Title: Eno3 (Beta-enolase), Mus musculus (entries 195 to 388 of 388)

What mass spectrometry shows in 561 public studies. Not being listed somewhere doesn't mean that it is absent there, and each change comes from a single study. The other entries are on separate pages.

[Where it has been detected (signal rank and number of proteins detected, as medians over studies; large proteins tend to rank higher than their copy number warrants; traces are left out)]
* submandibular gland [#2100 of 3900 (1 study)]
* lung neutrophils [#2100 of 3800 (1 study)]
* T-cell blasts [#2200 of 4100 (1 study)]
* Th17 cells [#2600 of 6000 (1 study)]
* testis [#3000 of 7200 (5 studies, 1600 to 5400)]
* embryo head [#3000 of 7400 (1 study)]
* saliva [#1900 of 2700 (1 study)]
* bone marrow-derived dendritic cells [#2000 of 3200 (1 study)]
* pericytes [#2500 of 5000 (1 study)]
* Neuro-2a cells [#3100 of 7200 (2 studies, 2200 to 4000)]
* cecum [#2400 of 4200 (1 study)]
* marginal zone B cells [#2600 of 4900 (1 study)]
* splenic marginal zone B cells [#2600 of 4900 (1 study)]
* leukemia stem cells [#2900 of 6100 (2 studies, 550 to 5300)]
* kidney [#3000 of 6300 (8 studies, middle half 790 to 4300)]
* E0771 cells [#3000 of 6000 (1 study)]
* intestinal crypts [#2400 of 4100 (1 study)]
* embryonic stem cells [#2800 of 5200 (17 studies, middle half 2000 to 3400)]
* cortical GFP-negative cells [#2200 of 3200 (1 study)]
* γδT17 cells [#3200 of 6100 (1 study)]
* circle of Willis [#2600 of 4000 (1 study)]
* spermatocytes [#3500 of 7000 (1 study)]
* LM3 cells [#3200 of 5800 (1 study)]
* intestinal epithelial cells [#3600 of 7300 (1 study)]
* forebrain [#3700 of 7600 (1 study)]
* MutuDC cells [#3400 of 6400 (1 study)]
* proximal colon [#3300 of 5900 (1 study)]
* preosteoclasts [#3200 of 5600 (1 study)]
* retinal progenitor cells [#3000 of 4700 (1 study)]
* peritoneal macrophages [#3600 of 6800 (1 study)]
* cortex [#3600 of 6700 (1 study)]
* mIMCD3 cells [#3300 of 5500 (1 study)]
* spermatogonia [#3600 of 5900 (2 studies, 3100 to 4000)]
* mast cells [#3800 of 6600 (1 study)]
* CGR8 cells [#3700 of 6000 (1 study)]
* thalamus [#4600 of 8800 (1 study)]
* astrocytes [#4400 of 6800 (2 studies, 4200 to 4700)]
* ovary [#5200 of 7900 (1 study)]

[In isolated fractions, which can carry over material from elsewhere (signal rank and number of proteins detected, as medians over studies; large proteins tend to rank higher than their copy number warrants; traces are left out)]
* gastrocnemius muscle, soluble fraction [#4 of 4300 (1 study)]
* skeletal muscle, soluble fraction [#5 of 3100 (1 study)]
* skeletal muscle, cytosol [#4 of 1500 (1 study)]
* triceps brachii muscle, soluble fraction [#8 of 720 (1 study)]
* skeletal muscle, insoluble fraction [#41 of 1800 (1 study)]
* skeletal muscle, myofibrillar fraction [#35 of 1100 (1 study)]
* heart left ventricle, soluble fraction [#69 of 3800 (1 study)]
* C2C12 myotubes, culture medium [#40 of 1200 (1 study)]
* triceps brachii muscle, myofibrillar fraction [#26 of 460 (1 study)]
* C2C12 cells, cytoplasm [#110 of 6900 (1 study)]
* heart, membranes [#86 of 3800 (2 studies, 77 to 96)]
* cerebral cortex, cytosol [#140 of 8200 (1 study)]
* hippocampus, cytosol [#140 of 7800 (1 study)]
* skeletal muscle, integral membranes [#51 of 1100 (1 study)]
* Melan-A cells, extracellular vesicles [#47 of 830 (1 study)]
* bone marrow, membranes [#170 of 8900 (1 study)]
* mesothelial cells, cytosol [#100 of 2600 (1 study)]
* striatum, synaptosomes [#180 of 7800 (1 study)]
* 9091 pancreatic cancer cells, culture medium [#120 of 2700 (1 study)]
* 67NR cells, extracellular vesicles [#63 of 510 (1 study)]
* blood plasma, extracellular vesicles [#130 of 1500 (1 study)]
* cerebral cortex, synaptosomes [#330 of 8100 (1 study)]
* cultured cancer cell lines, extracellular vesicles [#150 of 1400 (1 study)]
* K7M2 cells, extracellular vesicles [#140 of 700 (1 study)]
* skeletal muscle, mitochondria [#180 of 1000 (1 study)]
* heart, integral membranes [#180 of 1100 (1 study)]
* heart, mitochondria [#210 of 1300 (9 studies, middle half 170 to 230)]
* heart, decellularized extracellular matrix [#310 of 2600 (1 study)]
* hepatic stellate cells, cytosol [#350 of 3100 (1 study)]
* primary myoblasts, cytoplasm [#480 of 3800 (1 study)]
* lung, soluble fraction [#350 of 1900 (1 study)]
* brain and spinal cord, myelin [#560 of 4400 (1 study)]
* B16-F10 cells, extracellular vesicles [#330 of 1300 (1 study)]
* 4T1 cells, extracellular vesicles [#300 of 1100 (1 study)]
* embryonic fibroblasts, cytoplasm [#440 of 2000 (1 study)]
* 8661 pancreatic cancer cells, culture medium [#510 of 2600 (1 study)]
* lung, nuclear extract [#890 of 7400 (1 study)]
* iKras PDAC cells, OOPS organic phase [#560 of 2600 (1 study)]
* lung, insoluble fraction [#490 of 2000 (1 study)]
* cancer-associated fibroblasts, culture medium [#670 of 3400 (1 study)]
* primary hepatocytes, culture medium [#690 of 2900 (1 study)]
* bone marrow, cytoplasm [#1100 of 7300 (1 study)]
* pancreatic cancer cells, culture medium [#830 of 2800 (1 study)]
* MH-S cells, extracellular vesicles [#1100 of 4300 (1 study)]
* C2C12 cells, nucleus [#1500 of 5800 (1 study)]
* embryonic stem cells, chromatin [#2000 of 7900 (1 study)]

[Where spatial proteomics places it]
* cytosol [RAW264.7 cells]
* cytoplasm [liver]

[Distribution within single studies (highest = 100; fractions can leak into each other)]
* right ventricle 100, left ventricle 95, left atrium 45, right atrium 40
* skeletal muscle 100, heart 22, telencephalon 9, lung 9, down to cerebellum 7
* skeletal muscle 100, muscle-tendon junction 47, tendon 30
* microglia 100, BV-2 cells 99, cultured microglia 33
* cerebellum 100, hippocampus 67, cerebral cortex 15
* skeletal muscle 100, heart 21, bone marrow 6, subcutaneous white adipose tissue 1, down to liver 1
* sciatic nerve 100, paw skin 79, dorsal spinal cord 42, dorsal root ganglion 13
* fractions of neural stem cells: cytosol 100, whole 45, nucleus 15
* posterior presomitic mesoderm 100, anterior presomitic mesoderm 59, somites 48
* fractions of 4T1 cells: 2800 g pellet 100, large extracellular vesicles 95, small extracellular vesicles 79, blebbisomes 54, down to motile vesicles 46

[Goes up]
* LPS + IL-4 stimulation vs naive — primary B cells from mouse lymph nodes, activated in culture — 10-fold (n=3)
* anti-IgM (40 h) vs naive — B cells purified from lymph nodes of adult C57BL/6 mice — 1.6-fold (n=3)
* anti-IgM + anti-CD40 (40 h) vs naive — B cells purified from lymph nodes of adult C57BL/6 mice — 2-fold (n=3)
* anti-IgM + anti-CD40 + IL-4 (40 h) vs naive — B cells purified from lymph nodes of adult C57BL/6 mice — 2-fold (n=3)
* anti-IgM + IL-4 (40 h) vs naive — B cells purified from lymph nodes of adult C57BL/6 mice — 1.6-fold (n=3)
* FOXO inhibitor vs none, both under mTOR inhibitor for 5 days — single pre-implantation mouse embryos — 2-fold (n=4)
* 5 days after Trypanosoma brucei brucei infection vs before infection, in haptoglobin-knockout mice — blood plasma of haptoglobin-knockout mice — quantified only in Hp-/-, infected (n=4)
* 4 weeks vs 1 week of age — brain of C57BL/6J mice — 3-fold (n=9)
* C. rodentium-attached vs non-attached cells, wild-type infection at 6 dpi — EpCAM+ colonic epithelial cells sorted from distal colon of C57BL/6 mice — 1.5-fold (n=3)
* C. rodentium-attached vs non-attached cells, CRM12 infection at 6 dpi — EpCAM+ colonic epithelial cells sorted from distal colon of C57BL/6 mice — 1.5-fold (n=3)
* Dmxl1 and Dmxl2 double knockout vs control sgRNA — conditioned Opti-MEM medium (secretome) of doxycycline-induced Cas9 mouse embryonic fibroblasts — 1.6-fold (n=5)
* 24 h of epiblast-like cell induction vs untreated — mouse embryonic stem cells (E14TG2a) differentiated towards epiblast-like cells — 1.9-fold (n=4)
* 48 h of epiblast-like cell induction vs untreated — mouse embryonic stem cells (E14TG2a) differentiated towards epiblast-like cells — 3.5-fold (n=4)
* 72 h of epiblast-like cell induction vs untreated — mouse embryonic stem cells (E14TG2a) differentiated towards epiblast-like cells — 3-fold (n=4)
* serum/LIF steady state vs 2iL ground state — mouse E14Tg2a embryonic stem cells — 4.2-fold (n=3)
* epiblast-like stem cells (72 h) vs 2iL ground state — mouse E14Tg2a embryonic stem cells — 5.8-fold (n=3)
* 2iL to serum/LIF for 1 day vs 2iL — mouse E14Tg2a embryonic stem cells — 1.8-fold (n=3)
* 2iL to serum/LIF for 3 days vs 2iL — mouse E14Tg2a embryonic stem cells — 6.1-fold (n=3)
* 2iL to serum/LIF for 7 days vs 2iL — mouse E14Tg2a embryonic stem cells — 4.4-fold (n=3)
* XO vs XX wild type — female 1.8 XX mouse embryonic stem cells — 2.1-fold (n=6)
* NOD vs B6 strain background — mouse embryonic stem cell lines cultured in 2i medium without feeders — 1.3-fold (n=9)
* 4 weeks vs 1 week of age — kidney of C57BL/6J mice — 2.2-fold (n=10)
* postnatal day 1 vs embryonic day 15.5, wild type — whole lenses of postnatal day 1 C57BL/6J mice vs whole lenses of embryonic day 15.5 C57BL/6J mice — 1.8-fold (n=3)
* postnatal day 30 vs postnatal day 1, wild type — whole lenses of postnatal day 30 C57BL/6J mice vs whole lenses of postnatal day 1 C57BL/6J mice — 2-fold (n=3)
* RNF185 shRNA knockdown vs empty pLKO vector control — mouse prostate cancer MPC3 cells — 1.7-fold (n=3)
* corneal abrasion (18 h) vs basal, in Pax6+/- mutant mice — tears of adult male mice — 2-fold (n=5)
* HDAC1 knockout vs wild type, under classical Th2 polarisation — in vitro polarised CD4+ T cells from spleen and lymph nodes of mice — 2.2-fold (n=4)

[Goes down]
* high-fat diet vs regular chow diet, 6 months — aorta of Ldlr-deficient mice — 2.6-fold (n=4)
* TLR9 ligand added vs none, in wild-type B cells stimulated with anti-IgM and anti-CD40 — splenic CD23+ B cells from mice, purified and stimulated in vitro — 7.6-fold (n=4)
* TLR9 ligand added vs none, in Rock1 knockout B cells stimulated with anti-IgM and anti-CD40 — splenic CD23+ B cells from mice, purified and stimulated in vitro — 8.5-fold (n=4)
* sorafenib vs DMSO — C2C12 mouse myotubes — 2.4-fold (n=3)
* CD3/CD28 activation for 24 h vs non-stimulated, empty vector — primary CD4+ T cells from mice transduced with an empty vector — 1.8-fold (n=4)
* CD3/CD28 activation for 48 h vs non-stimulated, empty vector — primary CD4+ T cells from mice transduced with an empty vector — 2.3-fold (n=4)
* Dot1l knockout vs wild type — mouse CD8 T cells activated and expanded in culture for 8 days — 1.8-fold (n=4)
* Ant2 knockout vs wild type — CD8 T cells from spleen of mice — quantified only in Wild type (n=5)
* wild-type C. rodentium-attached cells (6 dpi) vs uninfected — EpCAM+ colonic epithelial cells sorted from distal colon of C57BL/6 mice — 5.2-fold (n=3)
* CRM12 C. rodentium-attached cells (6 dpi) vs uninfected — EpCAM+ colonic epithelial cells sorted from distal colon of C57BL/6 mice — 3.6-fold (n=3)
* CYLD-deficient vs wild-type, day 3 of reprogramming — mouse embryonic fibroblasts and early iPSC colonies during reprogramming with Yamanaka factors — 2.3-fold (n=3)
* CYLD-deficient vs wild-type, day 4 of reprogramming — mouse embryonic fibroblasts and early iPSC colonies during reprogramming with Yamanaka factors — 3-fold (n=3)
* 1.5 mM IMT (48 h) vs untreated control — mouse embryonic fibroblasts — 1.7-fold (n=4)
* 2i + LIF medium vs serum + LIF medium — 46C mouse embryonic stem cells — 4.3-fold (n=2)
* RDEB vs wild type, 10 weeks old — forepaws of mice — 2.6-fold (n=3)
* COX10 knockout vs wild type — gastrocnemius muscle of adult male mice — 2.4-fold (n=3)
* 48 h vs 0 h — mouse embryonic stem cell-derived gastruloids — 2.4-fold (n=3)
* 72 h vs 0 h — mouse embryonic stem cell-derived gastruloids — 2.7-fold (n=3)
* 96 h vs 0 h — mouse embryonic stem cell-derived gastruloids — 4-fold (n=3)
* Bud23 knockout (Mck-Cre) vs Cre-negative littermate control — hearts of 26-day-old Bud23 fl/fl mice — 1.8-fold (n=3)
* Ssbp1 knockout vs control — ultrapure mitochondria isolated from hearts of 17-week-old mice — 1.6-fold (n=5)
* heterozygous Chchd10 mutant knock-in vs wild type — heart tissue of mice — 1.5-fold (n=4)
* cardiac-specific Cox10 knockout vs wild type — heart of young mice — 1.7-fold (n=5)
* Tfam knockout vs control — Percoll-purified mitochondria from hearts of mice — 1.6-fold (n=2)
* Mterf4 knockout vs control — Percoll-purified mitochondria from hearts of mice — 1.7-fold (n=4)
* Lrpprc knockout vs control — Percoll-purified mitochondria from hearts of mice — 2-fold (n=3)
* Barth syndrome model vs wild type, both given solvent — heart tissue of mice — 5.6-fold (n=3)
* Rbm20-R636Q homozygous (DCM) vs wild type, both given PBS — hearts of mice — 1.4-fold (n=4)
* Taz knockout vs wild type, both on regular chow — heart of mice fed regular chow or nicotinamide riboside chow — 2.9-fold (n=6)
* extracellular Kdo2-lipid A (1 ng/mL, 24 h) vs untreated — immortalized bone-marrow-derived macrophages from mice — 1.6-fold (n=3)
* Pam3CSK4 priming then transfected Kdo2-lipid A vs untreated — immortalized bone-marrow-derived macrophages from mice — 1.9-fold (n=3)
* Pam3CSK4 priming then transfected lipid IVa vs untreated — immortalized bone-marrow-derived macrophages from mice — 1.6-fold (n=3)
* LPS (6 h) vs untreated — immortalized mouse macrophages (wild type) — 1.8-fold (n=3)
* LPS (24 h) vs untreated — immortalized mouse macrophages (wild type) — 2.7-fold (n=3)
* LPS (6 h) vs untreated, in MARCKS knockout cells — immortalized mouse macrophages with CRISPR MARCKS knockout — 1.6-fold (n=3)
* LPS (24 h) vs untreated, in MARCKS knockout cells — immortalized mouse macrophages with CRISPR MARCKS knockout — 1.9-fold (n=3)
* SEKI melanoma xenograft cachexia vs tumour-free controls, females — liver of BALB/c nude mice — 1.3-fold (n=2)
* Adh5 knockout vs wild type, both bleomycin-treated — lung of adult C57BL/6J mice — 1.3-fold (n=3)
* 32 °C vs 37 °C, both in 350 mOsm/l medium — quiescent primary lung fibroblasts from mice, grown to confluence in culture — 1.7-fold (n=2)
* IgE and IL-33 vs untreated — cultured primary mouse mast cells — 1.6-fold (n=4)
* IL-4 and IL-33 vs untreated — cultured primary mouse mast cells — 1.6-fold (n=4)
* IgE, IL-4 and IL-33 vs untreated — cultured primary mouse mast cells — 1.8-fold (n=4)
* low arginine vs normal arginine medium, both with DMSO — mouse MBEC4 brain microvascular endothelial cells — 1.6-fold (n=3)
* low arginine vs normal arginine medium, both with GCN2iB — mouse MBEC4 brain microvascular endothelial cells — 1.7-fold (n=3)
* valinomycin vs vehicle — mouse NIH-3T3 fibroblasts — 2.1-fold (n=3)
* Pkp2 conditional knockout vs control — right ventricle of mice — 1.7-fold (n=5)
* pathogenic Th2 (TSLP + anti-GITR) vs classical Th2 polarisation, in HDAC1 knockout cells — in vitro polarised CD4+ T cells from spleen and lymph nodes of mice — 1.4-fold (n=4)

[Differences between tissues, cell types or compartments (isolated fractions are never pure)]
* MoVes vs large EVs — extracellular vesicles from mouse 4T1 breast cancer cells — 2.3-fold lower (n=3)
* cTECs vs mTECs — Mus musculus — 2.5-fold lower (n=3)
* dorsal spinal cord vs dorsal root ganglia — Mus musculus — 3.3-fold higher (n=6)
* RFP-positive vs reporter-negative cells — FACS-sorted cells from mouse embryonic stem cell-derived gastruloids — 1.8-fold lower (n=3)
* heart vs skeletal muscle — Mus musculus — 4.5-fold lower (n=4)
* kidney vs brain — Mus musculus — 1.8-fold lower (n=2)
* kidney vs liver, ZT7 — Mus musculus nuclear extract — 5.4-fold lower (n=3)
* kidney vs liver, ZT10 — Mus musculus nuclear extract — 4.5-fold lower (n=3)
* left atrium vs left ventricle — heart tissue of mice — 2-fold lower (n=3)
* lung vs liver, ZT7 — Mus musculus nuclear extract — 2-fold higher (n=3)
* nucleus vs whole cell input — mouse neural stem cells — 2.9-fold lower (n=4)
* nucleus vs cytosol — mouse neural stem cells — 6.5-fold lower (n=4)
* pDC vs cDC1 — Mus musculus — 2-fold lower (n=4)
* pDC vs cDC2 — Mus musculus — 5.3-fold lower (n=4)
* posterior PSM vs anterior PSM — Mus musculus — 1.6-fold higher (n=3)
* right atrium vs right ventricle — heart tissue of mice — 2.4-fold lower (n=3)
* type IIb vs type I fibers — myosin-heavy-chain-immunolabeled, laser-microdissected skeletal muscle fibers from soleus and tibialis anterior of wild-type mice — 3-fold higher (n=15)
* type IIx vs type I fibers — myosin-heavy-chain-immunolabeled, laser-microdissected skeletal muscle fibers from soleus and tibialis anterior of wild-type mice — 1.7-fold higher (n=13)
* type IIx vs type IIb fibers — myosin-heavy-chain-immunolabeled, laser-microdissected skeletal muscle fibers from soleus and tibialis anterior of wild-type mice — 1.5-fold lower (n=13)
* CD8+ vs CD4+ T-cell blast lysate — Mus musculus T-cell blasts — 3.2-fold higher (n=3)
* tendon vs central muscle — soleus muscle of mice, dissected into parts — 3.3-fold lower (n=4)
* thymus vs spleen — Mus musculus — 2.4-fold lower (n=3)

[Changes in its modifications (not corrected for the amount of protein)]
* K54 ubiquitylation (GlyGly on lysine) (P21550): MuRF1 overexpression vs empty vector control — tibialis anterior muscle of adult C57BL/6 mice electroporated with plasmid — 2.2-fold higher (n=4)
* K60 ubiquitylation (GlyGly on lysine) (P21550): MuRF1 overexpression vs empty vector control — tibialis anterior muscle of adult C57BL/6 mice electroporated with plasmid — 1.6-fold lower (n=4)